Rattus norvegicus Arl3 – ADP-ribosylation factor-like protein 3

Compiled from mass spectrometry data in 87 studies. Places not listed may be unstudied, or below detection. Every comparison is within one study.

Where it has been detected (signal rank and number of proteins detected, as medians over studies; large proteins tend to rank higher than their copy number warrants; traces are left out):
- testis — rank 220 of 3000 (4 studies, 150 to 300)
- heart primordium — rank 600 of 7200 (1 study)
- primitive heart tube — rank 620 of 7100 (1 study)
- lateral septum — rank 490 of 3800 (1 study)
- trigeminal ganglion — rank 570 of 4800 (1 study)
- oligodendrocyte precursor cells — rank 490 of 3400 (1 study)
- cerebellar white matter — rank 590 of 4900 (1 study)
- spermatids — rank 640 of 4200 (1 study)
- retina — rank 260 of 690 (1 study)
- PC12 cells — rank 590 of 3600 (3 studies, 350 to 840)
- cortical neurons — rank 580 of 3300 (2 studies, 570 to 590)
- cerebral cortex — rank 640 of 3900 (1 study)
- astrocytes — rank 510 of 2200 (2 studies, 440 to 570)
- frontal cortex — rank 830 of 5800 (2 studies, 700 to 970)
- spermatocytes — rank 740 of 4300 (1 study)
- cerebellum molecular layer — rank 850 of 5100 (1 study)
- medial prefrontal cortex — rank 840 of 4500 (1 study)
- INS-1E cells — rank 1000 of 6300 (2 studies, 880 to 1100)
- cultured neuronal cells — rank 1000 of 6300 (1 study)
- neurointermediate lobe of pituitary — rank 1200 of 7400 (2 studies, 1000 to 1400)
- spinal cord — rank 1100 of 5500 (4 studies, 550 to 1500)
- cochlea — rank 660 of 2000 (1 study)
- brain — rank 830 of 3000 (8 studies, middle half 790 to 880)
- bone marrow mesenchymal stromal cells — rank 1300 of 7300 (1 study)
- C6 cells — rank 440 of 770 (1 study)
- lung — rank 1200 of 5100 (3 studies, 740 to 1900)
- kidney — rank 1100 of 4000 (6 studies, 860 to 1600)
- medial amygdala — rank 1200 of 4500 (1 study)
- left atrium — rank 1400 of 5600 (1 study)
- INS-1 832/13 cells — rank 1100 of 3200 (1 study)
- INS-1 cells — rank 1300 of 5000 (1 study)
- hippocampus — rank 1300 of 4400 (9 studies, middle half 1100 to 1400)
- right atrium — rank 1500 of 5700 (1 study)
- ependymal cells — rank 700 of 1100 (1 study)
- right ventricle — rank 1500 of 5300 (1 study)
- RCS cells — rank 1200 of 3400 (1 study)
- NR8383 cells — rank 1700 of 6000 (1 study)
- left ventricle — rank 1600 of 5400 (1 study)
- cardiac fibroblasts — rank 1200 of 2800 (1 study)
- bronchoalveolar lavage fluid — rank 740 of 1100 (1 study)
- ovary — rank 1100 of 2400 (1 study)
- neocortex — rank 1300 of 3300 (1 study)
- thymus — rank 1400 of 3800 (1 study)
- atrial cardiomyocytes — rank 1500 of 4400 (1 study)
- urine — rank 1000 of 1900 (1 study)
- heart — rank 1600 of 4300 (8 studies, middle half 1300 to 2100)
- spleen — rank 1300 of 2600 (1 study)
- cardiomyocyte-neuron co-culture — rank 1300 of 2500 (1 study)
- cardiomyocytes — rank 1700 of 4000 (3 studies, 1200 to 2800)
- visual cortex — rank 1200 of 1900 (1 study)
- heart left ventricle — rank 1700 of 3300 (4 studies, 1400 to 1700)
- skeletal muscle — rank 1500 of 2600 (2 studies, 1100 to 2000)
- heart ventricle — rank 1400 of 2100 (1 study)
- kidney tubules — rank 2400 of 5900 (1 study)
- nucleus accumbens — rank 2500 of 5900 (2 studies, 1800 to 3100)
- liver — rank 2000 of 3500 (10 studies, middle half 1600 to 2300)
- Sertoli cells — rank 2900 of 4400 (1 study)
- glomerulus — rank 3600 of 6200 (1 study)

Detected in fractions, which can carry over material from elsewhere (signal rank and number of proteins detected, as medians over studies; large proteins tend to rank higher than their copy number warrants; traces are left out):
- INS-1E cells, cytoplasm — rank 610 of 6800 (1 study)
- frontal cortex, synaptosomes — rank 970 of 6700 (1 study)
- cultured neurons, membranes — rank 600 of 2300 (1 study)

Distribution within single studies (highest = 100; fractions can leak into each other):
- testis 100, brain 24, kidney 14, lung 8, down to liver 4
- testis 100, kidney 16, lung 12, skeletal muscle 10
- fractions of INS-1E cells: cytoplasm 100, whole 49, nucleus 3, membranes 2

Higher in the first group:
- 3 days of differentiation vs undifferentiated myoblasts — membrane-enriched fraction of rat L6 myoblast cell line differentiated into myotubes — 1.3-fold (n=3)
- 7-day myotubes vs undifferentiated myoblasts — membrane-enriched fraction of rat L6 myoblast cell line differentiated into myotubes — 1.4-fold (n=3)
- Tbx18 transduction vs GFP transduction — neonatal rat ventricular myocytes in culture — 1.3-fold (n=5)

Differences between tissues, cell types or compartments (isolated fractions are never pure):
- brain vs liver — Rattus norvegicus — 3.5-fold higher (n=3)
- defect callus with scaffold vs contralateral bone, non-diabetic rats, 21 days — femoral bone tissue of rats — 1.5-fold higher (n=4)
- defect callus with scaffold vs contralateral bone, diabetic rats, 21 days — femoral bone tissue of rats — 1.3-fold higher (n=4)
- membrane fraction vs total lysate — Rattus norvegicus INS-1E cells — 34-fold lower (n=3)
- nucleus vs total lysate — Rattus norvegicus INS-1E cells — 19-fold lower (n=3)
- kidney vs liver — Rattus norvegicus — 2.1-fold higher (n=3)
- tubules vs glomeruli, after ex vivo perifusion — Rattus norvegicus — 2.5-fold higher (n=3)
- liver vs brain — Rattus norvegicus — 5.7-fold lower (n=8, technical repeats)
- testis vs liver, both fresh frozen — Rattus norvegicus — 22-fold higher (n=4)
- testis vs kidney — Rattus norvegicus — 6.4-fold higher (n=4)
- testis vs liver — Rattus norvegicus — 7.3-fold higher (n=3)